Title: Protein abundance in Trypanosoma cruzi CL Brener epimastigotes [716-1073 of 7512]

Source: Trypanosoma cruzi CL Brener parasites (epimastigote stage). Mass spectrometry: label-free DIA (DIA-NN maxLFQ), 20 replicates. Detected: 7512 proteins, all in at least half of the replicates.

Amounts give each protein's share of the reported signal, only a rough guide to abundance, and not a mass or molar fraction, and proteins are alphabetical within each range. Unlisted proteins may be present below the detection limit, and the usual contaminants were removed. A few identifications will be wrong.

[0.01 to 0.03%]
• KYNU – Kynureninase
• Tc00.1047053420293.20 – Trans-sialidase, putative
• Tc00.1047053458015.4 – Uncharacterized protein
• Tc00.1047053463155.20 – Retrotransposon hot spot (RHS) protein, putative
• Tc00.1047053479379.9 – Dynein heavy chain, putative
• Tc00.1047053503431.60 – Acid phosphatase, putative
• Tc00.1047053503449.10 – 60S ribosomal protein L17, putative
• Tc00.1047053503509.10 – Uncharacterized protein
• Tc00.1047053503559.109 – Electron transfer flavoprotein subunit alpha
• Tc00.1047053503575.50 – Fatty acyl CoA synthetase, putative
• Tc00.1047053503577.20 – U2 splicing auxiliary factor, putative
• Tc00.1047053503589.10 – mannose-1-phosphate guanylyltransferase
• Tc00.1047053503605.20 – Retrotransposon hot spot (RHS) protein, putative
• Tc00.1047053503637.30 – Dipeptidyl-peptidase 8-like serine peptidase, putative
• Tc00.1047053503643.3 – 60S ribosomal protein L4, putative
• Tc00.1047053503713.30 – 6-phosphogluconolactonase
• Tc00.1047053503745.30 – Cytochrome c peroxidase, mitochondrial
• Tc00.1047053503791.30 – Cytochrome-c oxidase
• Tc00.1047053503801.20 – 40S ribosomal protein S26
• Tc00.1047053503811.60 – Elongation factor Ts 1, mitochondrial
• Tc00.1047053503819.30 – protein-synthesizing GTPase
• Tc00.1047053503919.30 – RRM domain-containing protein
• Tc00.1047053503923.50 – Glycosylphosphatidylinositol (GPI) anchor, putative
• Tc00.1047053503975.40 – Present in the outer mitochondrial membrane proteome 22
• Tc00.1047053503991.20 – Aminopeptidase P1, putative
• Tc00.1047053503999.30 – Uncharacterized protein
• Tc00.1047053504003.60 – T-complex protein 1 subunit gamma
• Tc00.1047053504013.40 – serine O-acetyltransferase
• Tc00.1047053504017.20 – MORN repeat-containing protein
• Tc00.1047053504019.3 – Uncharacterized protein
• Tc00.1047053504057.145 – Cytochrome b5 heme-binding domain-containing protein
• Tc00.1047053504057.90 – Retrotransposon hot spot (RHS) protein
• Tc00.1047053504103.109 – Uncharacterized protein
• Tc00.1047053504103.20 – RNA-editing substrate-binding complex 6 protein domain-containing protein
• Tc00.1047053504105.150 – Importin beta-1 subunit, putative
• Tc00.1047053504105.70 – Dynein heavy chain coiled coil stalk domain-containing protein
• Tc00.1047053504147.10 – Uncharacterized protein
• Tc00.1047053504153.140 – Aminopeptidase, putative
• Tc00.1047053504153.240 – EF-hand domain-containing protein
• Tc00.1047053504199.10 – Uncharacterized protein
• Tc00.1047053504221.20 – 26S proteasome regulatory non-ATPase subunit, putative
• Tc00.1047053504425.90 – Aldose 1-epimerase
• Tc00.1047053504427.200 – Ribonuclease, putative
• Tc00.1047053504557.10 – Hexosyltransferase
• Tc00.1047053504769.80 – BRCT domain-containing protein
• Tc00.1047053504863.10 – Retrotransposon hot spot (RHS) protein, putative
• Tc00.1047053504867.40 – Acetyltransferase, putative
• Tc00.1047053505163.80 – dolichyl-diphosphooligosaccharide--protein glycotransferase
• Tc00.1047053505977.26 – 60S acidic ribosomal protein P2, putative
• Tc00.1047053505989.110 – Amidinotransferase
• Tc00.1047053506025.4 – Membrane-bound acid phosphatase, putative
• Tc00.1047053506047.20 – Retrotransposon hot spot (RHS) protein, putative
• Tc00.1047053506123.40 – RNA helicase
• Tc00.1047053506127.50 – MEX67-like NTF2-like domain-containing protein
• Tc00.1047053506129.30 – Trans-sialidase, putative
• Tc00.1047053506155.30 – Kinesin-like protein, putative
• Tc00.1047053506175.20 – Transmembrane 9 superfamily member
• Tc00.1047053506183.70 – Beta galactofuranosyl glycosyltransferase, putative
• Tc00.1047053506195.170 – CS domain-containing protein
• Tc00.1047053506195.80 – Adenylate kinase, putative
• Tc00.1047053506199.20 – Amastin
• Tc00.1047053506211.200 – Aminopeptidase, putative
• Tc00.1047053506213.30 – Replication termination factor 2
• Tc00.1047053506223.80 – ATP-dependent zinc metallopeptidase, putative
• Tc00.1047053506227.150 – Protein kinase A regulatory subunit, putative
• Tc00.1047053506227.230 – N-acetyltransferase complex ARD1 subunit, putative
• Tc00.1047053506229.10 – Mitogen-activated protein kinase, putative
• Tc00.1047053506229.40 – Leucine-rich repeat protein, putative
• Tc00.1047053506239.20 – Peptidase M24 domain-containing protein
• Tc00.1047053506239.30 – Lectin, putative
• Tc00.1047053506241.70 – Calcium motive p-type ATPase, putative
• Tc00.1047053506247.50 – CCT-theta
• Tc00.1047053506287.120 – Uncharacterized protein
• Tc00.1047053506297.190 – Pyruvate, phosphate dikinase
• Tc00.1047053506297.300 – Eukaryotic release factor 3, putative
• Tc00.1047053506297.350 – S-phase kinase-associated protein, putative
• Tc00.1047053506301.11 – Heat shock protein, putative
• Tc00.1047053506351.20 – Uncharacterized protein
• Tc00.1047053506355.140 – Sucrase/ferredoxin-like family protein
• Tc00.1047053506401.170 – Calcium-transporting ATPase
• Tc00.1047053506435.430 – carnosine N-methyltransferase
• Tc00.1047053506457.10 – Methionine aminopeptidase 2
• Tc00.1047053506481.20 – Uncharacterized protein
• Tc00.1047053506551.10 – Nodulin-like domain-containing protein
• Tc00.1047053506559.300 – G-actin binding protein, putative
• Tc00.1047053506559.550 – C2 domain-containing protein
• Tc00.1047053506563.200 – Calpain cysteine peptidase, putative
• Tc00.1047053506575.20 – Uncharacterized protein
• Tc00.1047053506579.20 – Trans-sialidase
• Tc00.1047053506583.60 – Elongation factor G, mitochondrial
• Tc00.1047053506625.60 – Inositol 5-phosphatase 1, putative
• Tc00.1047053506629.70 – cysteine desulfurase
• Tc00.1047053506649.20 – Plasma membrane ATPase
• Tc00.1047053506649.70 – fructose-bisphosphatase
• Tc00.1047053506727.50 – Uncharacterized protein
• Tc00.1047053506735.10 – Mitochondrial processing peptidase alpha subunit, putative
• Tc00.1047053506739.200 – protein-serine/threonine phosphatase
• Tc00.1047053506739.50 – Heat shock protein HslVU, ATPase subunit HslU, putative
• Tc00.1047053506755.20 – Paraflagellar rod component, putative
• Tc00.1047053506779.20 – Uncharacterized protein
• Tc00.1047053506779.50 – Proteasome beta 3 subunit, putative
• Tc00.1047053506797.70 – Lysophospholipase, putative
• Tc00.1047053506811.190 – UDP-glucose 4-epimerase
• Tc00.1047053506821.100 – Mitochondrial RNA binding complex 1 subunit
• Tc00.1047053506829.90 – Uncharacterized protein
• Tc00.1047053506835.60 – Calmodulin, putative
• Tc00.1047053506839.30 – Paraflagellar rod component
• Tc00.1047053506853.40 – Cytochrome b5 domain-containing protein 1
• Tc00.1047053506853.50 – 2-oxoisovalerate dehydrogenase subunit alpha
• Tc00.1047053506855.100 – Uncharacterized protein
• Tc00.1047053506855.140 – Vesicule-associated membrane protein, putative
• Tc00.1047053506855.310 – Uncharacterized protein
• Tc00.1047053506857.90 – Proteasome regulatory ATPase subunit 1, putative
• Tc00.1047053506859.20 – Proteasome regulatory ATPase subunit 5, putative
• Tc00.1047053506925.14 – Protein G4
• Tc00.1047053506925.150 – Protein phosphatase, putative
• Tc00.1047053506927.20 – Uncharacterized protein
• Tc00.1047053506933.20 – Ribonucleoside-diphosphate reductase
• Tc00.1047053506943.4 – Aldehyde dehydrogenase, putative
• Tc00.1047053506945.190 – sterol 22-desaturase
• Tc00.1047053506945.200 – Mago nashi-like protein, putative
• Tc00.1047053506945.240 – ATP synthase, epsilon chain, putative
• Tc00.1047053506959.90 – 3-hydroxyacyl-CoA dehydrogenase
• Tc00.1047053507011.60 – Structural maintenance of chromosomes protein
• Tc00.1047053507017.20 – Leucine-rich repeat protein, putative
• Tc00.1047053507019.120 – 4-oxalocrotonate decarboxylase
• Tc00.1047053507033.10 – CYTH domain-containing protein
• Tc00.1047053507049.60 – 3-oxoacyl-[acyl-carrier-protein] reductase
• Tc00.1047053507053.170 – AB hydrolase-1 domain-containing protein
• Tc00.1047053507053.180 – ER membrane protein complex subunit 1
• Tc00.1047053507053.40 – Uncharacterized protein
• Tc00.1047053507063.150 – Uncharacterized protein
• Tc00.1047053507081.100 – (d)CMP kinase
• Tc00.1047053507089.270 – Dihydrolipoyl dehydrogenase
• Tc00.1047053507093.300 – Kinesin
• Tc00.1047053507165.50 – cysteine synthase
• Tc00.1047053507211.10 – Choline/carnitine O-acyltransferase, putative
• Tc00.1047053507211.40 – Inosine-5'-monophosphate dehydrogenase
• Tc00.1047053507297.20 – cysteine--tRNA ligase
• Tc00.1047053507389.70 – Peptidase, putative
• Tc00.1047053507511.40 – G5-interacting protein
• Tc00.1047053507547.30 – Mitochondrial processing peptidase alpha subunit, putative
• Tc00.1047053507585.20 – Band 7 domain-containing protein
• Tc00.1047053507603.250 – Beta-lactamase-related domain-containing protein
• Tc00.1047053507629.20 – Uncharacterized protein
• Tc00.1047053507649.10 – Radial spoke protein RSP9
• Tc00.1047053507649.20 – Proteasome activator complex subunit 4 C-terminal domain-containing protein
• Tc00.1047053507669.10 – fumarate hydratase
• Tc00.1047053507669.170 – Guanine nucleotide-binding protein beta subunit-like protein, putative
• Tc00.1047053507669.190 – Enkurin domain-containing protein
• Tc00.1047053507681.210 – Uncharacterized protein
• Tc00.1047053507765.70 – 40S ribosomal protein S21, putative
• Tc00.1047053507793.20 – cysteine synthase
• Tc00.1047053507793.40 – EF-hand domain-containing protein
• Tc00.1047053507817.80 – 5'-3' exonuclease XNRA, putative
• Tc00.1047053507837.60 – Phosphatase-like protein, putative
• Tc00.1047053507867.100 – Mid2 domain-containing protein
• Tc00.1047053507867.60 – Protein phosphatase 1, regulatory subunit, putative
• Tc00.1047053507873.60 – Probable inactive acireductone dioxygenase
• Tc00.1047053507927.20 – Mitochondrial oligo_U binding protein TBRGG1, putative
• Tc00.1047053507949.250 – Uncharacterized protein
• Tc00.1047053507951.114 – High mobility group protein, putative
• Tc00.1047053507975.80 – Eukaryotic translation initiation factor 3 subunit a
• Tc00.1047053507993.150 – Activator of Hsp90 ATPase AHSA1-like N-terminal domain-containing protein
• Tc00.1047053508045.100 – Primase C-terminal 2 domain-containing protein
• Tc00.1047053508045.70 – Uncharacterized protein
• Tc00.1047053508083.10 – Present in the outer mitochondrial membrane proteome 10
• Tc00.1047053508085.10 – GMP synthase, putative
• Tc00.1047053508137.30 – Ubiquitin-conjugating enzyme E2, putative
• Tc00.1047053508153.1100 – MP99, putative
• Tc00.1047053508153.20 – Dynamin, putative
• Tc00.1047053508153.990 – Uncharacterized protein
• Tc00.1047053508169.90 – Eukaryotic translation initiation factor 3 (eIF-3) interacting protein, putative
• Tc00.1047053508175.370 – glutamine synthetase
• Tc00.1047053508177.129 – Cystathionine beta-synthase, putative
• Tc00.1047053508183.20 – Template-activating factor I
• Tc00.1047053508185.10 – Probable enoyl-CoA hydratase, mitochondrial
• Tc00.1047053508215.9 – Glucosidase 2 subunit beta
• Tc00.1047053508257.110 – TPR protein
• Tc00.1047053508257.150 – Small nuclear ribonucleoprotein Sm D3
• Tc00.1047053508277.120 – H/ACA ribonucleoprotein complex subunit 2
• Tc00.1047053508277.220 – PH domain-containing protein
• Tc00.1047053508277.230 – Nucleolar RNA binding protein, putative
• Tc00.1047053508303.65 – Thioredoxin-like protein, putative
• Tc00.1047053508307.170 – Ribosome assembly factor mrt4
• Tc00.1047053508307.70 – Uncharacterized protein
• Tc00.1047053508323.60 – Centrin, putative
• Tc00.1047053508355.150 – 26S proteasome regulatory subunit RPN3
• Tc00.1047053508357.100 – Serine-threonine kinase receptor-associated protein
• Tc00.1047053508389.10 – Methyltransferase domain-containing protein
• Tc00.1047053508409.180 – Histone H1
• Tc00.1047053508409.210 – Hsc70-interacting protein, putative
• Tc00.1047053508409.30 – Plastid-encoded RNA polymerase subunit alpha
• Tc00.1047053508409.320 – Uncharacterized protein
• Tc00.1047053508445.40 – Survival motor neuron Tudor domain-containing protein
• Tc00.1047053508461.210 – EF-hand domain-containing protein
• Tc00.1047053508461.380 – Calmodulin, putative
• Tc00.1047053508461.410 – T-complex protein 1 subunit eta
• Tc00.1047053508461.550 – Uncharacterized protein
• Tc00.1047053508465.90 – Galactokinase, putative
• Tc00.1047053508479.150 – Serine/threonine protein kinase, putative
• Tc00.1047053508479.270 – Uncharacterized protein
• Tc00.1047053508515.30 – RNA-binding protein 38
• Tc00.1047053508543.100 – Eukaryotic translation initiation factor 3 subunit h
• Tc00.1047053508543.140 – Electron transfer flavoprotein-ubiquinone oxidoreductase
• Tc00.1047053508547.160 – Paraflagellar rod component
• Tc00.1047053508547.50 – MaoC-like dehydratase, putative
• Tc00.1047053508549.20 – Glycosomal membrane protein
• Tc00.1047053508637.150 – Ribonuclease L inhibitor, putative
• Tc00.1047053508661.34 – Mitochondrial ATP synthase epsilon chain
• Tc00.1047053508693.20 – DNA topoisomerase I
• Tc00.1047053508717.30 – ribose-phosphate diphosphokinase
• Tc00.1047053508719.30 – Uncharacterized protein
• Tc00.1047053508731.60 – Adenylosuccinate synthetase 2
• Tc00.1047053508739.90 – Uncharacterized protein
• Tc00.1047053508741.140 – Probable imidazolonepropionase
• Tc00.1047053508741.300 – Probable 26S proteasome regulatory subunit rpn-6.2
• Tc00.1047053508813.60 – Uncharacterized protein
• Tc00.1047053508827.120 – Uncharacterized protein
• Tc00.1047053508827.70 – 40S ribosomal protein S17, putative
• Tc00.1047053508837.80 – Clu domain-containing protein
• Tc00.1047053508851.50 – Uncharacterized protein
• Tc00.1047053508865.10 – Glutathione synthetase
• Tc00.1047053508881.120 – Prefoldin subunit 3
• Tc00.1047053508951.70 – Major vault protein
• Tc00.1047053508975.10 – Acyl-CoA dehydrogenase, mitochondrial, putative
• Tc00.1047053508989.30 – RNA-binding protein, putative
• Tc00.1047053508989.90 – MIF4G domain-containing protein
• Tc00.1047053508993.10 – CTP synthase
• Tc00.1047053508999.220 – Calpain cysteine peptidase, putative
• Tc00.1047053509007.10 – Uncharacterized protein
• Tc00.1047053509029.60 – Flagellum attachment zone protein 3
• Tc00.1047053509033.80 – Chromatin target of PRMT1 protein C-terminal domain-containing protein
• Tc00.1047053509057.20 – Importin subunit alpha
• Tc00.1047053509103.10 – Pre-mRNA-processing factor 19
• Tc00.1047053509151.10 – Tetratricopeptide repeat
• Tc00.1047053509157.120 – Uncharacterized protein
• Tc00.1047053509213.40 – Kinetoplast DNA-associated protein
• Tc00.1047053509247.30 – CCR4-NOT transcription complex subunit 1
• Tc00.1047053509247.50 – methionine--tRNA ligase
• Tc00.1047053509259.120 – Retrotransposon hot spot (RHS) protein, putative
• Tc00.1047053509287.50 – Glucose-6-phosphate 1-dehydrogenase
• Tc00.1047053509353.60 – Calmodulin, putative
• Tc00.1047053509401.30 – Cysteine peptidase, putative
• Tc00.1047053509455.114 – Uncharacterized protein
• Tc00.1047053509497.20 – Uncharacterized protein
• Tc00.1047053509499.10 – Peptidyl-prolyl cis-trans isomerase
• Tc00.1047053509553.30 – Ribonuclease mar1, putative
• Tc00.1047053509627.40 – Uncharacterized protein
• Tc00.1047053509671.10 – CHAT domain-containing protein
• Tc00.1047053509693.80 – Hypoxanthine-guanine phosphoribosyltransferase, putative
• Tc00.1047053509701.10 – Trifunctional enzyme alpha subunit, mitochondrial-like protein, putative
• Tc00.1047053509717.90 – Short chain 3-hydroxyacyl-coa dehydrogenase, putative
• Tc00.1047053509719.40 – Cytochrome P450, putative
• Tc00.1047053509733.100 – Translation elongation factor 1-beta, putative
• Tc00.1047053509747.40 – Macro domain-containing protein
• Tc00.1047053509791.180 – Paraflagellar rod component
• Tc00.1047053509857.60 – Uncharacterized protein
• Tc00.1047053509871.80 – Dispersed gene family protein 1 (DGF-1), putative
• Tc00.1047053509875.170 – Protein-serine/threonine kinase
• Tc00.1047053509877.40 – Ankyrin/TPR repeat protein
• Tc00.1047053509885.30 – SPFH domain / Band 7 family protein, putative
• Tc00.1047053509895.20 – Uncharacterized protein
• Tc00.1047053509937.20 – Multifunctional fusion protein
• Tc00.1047053509965.330 – DUF4139 domain-containing protein
• Tc00.1047053509995.20 – Uncharacterized protein
• Tc00.1047053509999.70 – Uncharacterized protein
• Tc00.1047053510003.20 – Uncharacterized protein
• Tc00.1047053510073.70 – NOT2/NOT3/NOT5 C-terminal domain-containing protein
• Tc00.1047053510087.80 – Uncharacterized protein
• Tc00.1047053510099.20 – Uncharacterized protein
• Tc00.1047053510181.9 – Myo-inositol-1-phosphate synthase, putative
• Tc00.1047053510187.100 – Glucokinase 1, putative
• Tc00.1047053510187.160 – Developmentally regulated GTP-binding protein, putative
• Tc00.1047053510187.210 – Choline transporter-like protein
• Tc00.1047053510265.10 – Quinone oxidoreductase, putative
• Tc00.1047053510285.80 – Uncharacterized protein
• Tc00.1047053510287.10 – Dynein light chain
• Tc00.1047053510299.10 – Protein MEMO1
• Tc00.1047053510299.50 – Mannosyltransferase
• Tc00.1047053510301.80 – N-acetyltransferase subunit Nat1, putative
• Tc00.1047053510303.160 – Uncharacterized protein
• Tc00.1047053510303.200 – glutamine--fructose-6-phosphate transaminase (isomerizing)
• Tc00.1047053510311.140 – Arginine N-methyltransferase, putative
• Tc00.1047053510317.7 – SAM domain-containing protein
• Tc00.1047053510337.20 – Calpain-like cysteine peptidase, putative
• Tc00.1047053510337.30 – Adenylosuccinate lyase
• Tc00.1047053510347.29 – Uncharacterized protein
• Tc00.1047053510407.90 – Serine hydroxymethyltransferase
• Tc00.1047053510507.20 – propanoyl-CoA C-acyltransferase
• Tc00.1047053510603.160 – Aminoglycoside phosphotransferase domain-containing protein
• Tc00.1047053510603.80 – Protein tyrosine phosphatase PRL-1
• Tc00.1047053510659.240 – lactoylglutathione lyase
• Tc00.1047053510663.19 – 60S ribosomal subunit protein L31, putative
• Tc00.1047053510663.70 – 6-phosphogluconate dehydrogenase, decarboxylating
• Tc00.1047053510665.30 – Replication factor A protein 3
• Tc00.1047053510677.9 – Dispersed gene family protein 1 (DGF-1), putative
• Tc00.1047053510687.149 – Coatomer alpha subunit, putative
• Tc00.1047053510689.30 – Proteasome subunit beta
• Tc00.1047053510741.10 – Cystathione gamma lyase, putative
• Tc00.1047053510741.229 – Ubiquitin-activating enzyme E1, putative
• Tc00.1047053510761.73 – Dynein light chain roadblock
• Tc00.1047053510765.30 – COP-coated vesicle membrane protein gp25L, putative
• Tc00.1047053510767.20 – 60S ribosomal protein l36, putative
• Tc00.1047053510819.4 – cytochrome-b5 reductase
• Tc00.1047053510821.50 – Replication Factor A 28 kDa subunit, putative
• Tc00.1047053510877.20 – Flagellar attachment zone protein 1 conserved domain-containing protein
• Tc00.1047053510947.50 – Peptidyl-prolyl cis-trans isomerase
• Tc00.1047053511003.190 – glucose-6-phosphate 1-epimerase
• Tc00.1047053511021.10 – Serine/threonine-protein phosphatase
• Tc00.1047053511025.50 – Glucosamine-6-phosphate isomerase
• Tc00.1047053511033.29 – Uncharacterized protein
• Tc00.1047053511047.50 – 26S proteasome regulatory subunit 4 homolog
• Tc00.1047053511067.30 – transketolase
• Tc00.1047053511209.10 – Vacuolar proton pump subunit B
• Tc00.1047053511211.220 – Heat shock protein 70, putative
• Tc00.1047053511231.80 – Nascent polypeptide-associated complex subunit beta
• Tc00.1047053511245.150 – Elongation of fatty acids protein
• Tc00.1047053511249.44 – Vacuolar transporter chaperone, putative
• Tc00.1047053511249.60 – Protein kinase, putative
• Tc00.1047053511277.320 – BTB domain-containing protein
• Tc00.1047053511277.490 – NTF2 domain-containing protein
• Tc00.1047053511279.60 – Glucosidase II subunit alpha
• Tc00.1047053511283.220 – Histone chaperone RTT106/FACT complex subunit SPT16-like middle domain-containing protein
• Tc00.1047053511283.290 – Uncharacterized protein
• Tc00.1047053511285.90 – Proteasome regulatory non-ATPase subunit 8, putative
• Tc00.1047053511287.160 – Uncharacterized protein
• Tc00.1047053511301.100 – Uncharacterized protein
• Tc00.1047053511353.10 – peptidylprolyl isomerase
• Tc00.1047053511353.4 – Choline/carnitine O-acyltransferase, putative
• Tc00.1047053511365.70 – Proteasome regulatory non-ATPase subunit, putative
• Tc00.1047053511367.129 – Thioesterase domain-containing protein
• Tc00.1047053511367.290 – CFA20 domain-containing protein
• Tc00.1047053511389.150 – Thiolase protein-like protein, putative
• Tc00.1047053511409.50 – Cilia- and flagella-associated protein 45
• Tc00.1047053511421.200 – ARM-like helical domain-containing protein
• Tc00.1047053511469.40 – Ubiquinol-cytochrome c reductase complex 14 kDa protein
• Tc00.1047053511483.40 – Prefoldin subunit 2, putative
• Tc00.1047053511499.59 – Small nuclear ribonucleoprotein E
• Tc00.1047053511523.14 – Succinate dehydrogenase cytochrome B subunit
• Tc00.1047053511643.30 – aspartate carbamoyltransferase
• Tc00.1047053511661.90 – Ribose-phosphate pyrophosphokinase, putative
• Tc00.1047053511725.10 – Proteasome regulatory non-ATPase subunit, putative
• Tc00.1047053511727.50 – Uncharacterized protein
• Tc00.1047053511733.90 – Paraflagellar rod component
• Tc00.1047053511741.50 – formate--tetrahydrofolate ligase
• Tc00.1047053511759.30 – UDP-GlcNAc:polypeptide N-acetylglucosaminyltransferase
• Tc00.1047053511801.60 – Mitochondrial DEAD box protein, putative
• Tc00.1047053511803.60 – Uncharacterized protein
• Tc00.1047053511807.280 – Uncharacterized protein
• Tc00.1047053511809.90 – DUF1663 domain-containing protein
• Tc00.1047053511815.40 – RESC1/2 CYTH-like domain-containing protein
• Tc00.1047053511865.90 – Dynein heavy chain, putative
• Tc00.1047053511903.190 – STOP axonemal protein
• Tc00.1047053511907.200 – Cysteine peptidase inhibitor, putative
• Tc00.1047053511909.50 – Thioredoxin-like fold domain-containing protein
• Tc00.1047053511909.60 – Thioredoxin-like fold domain-containing protein
• Tc00.1047053511911.90 – Uncharacterized protein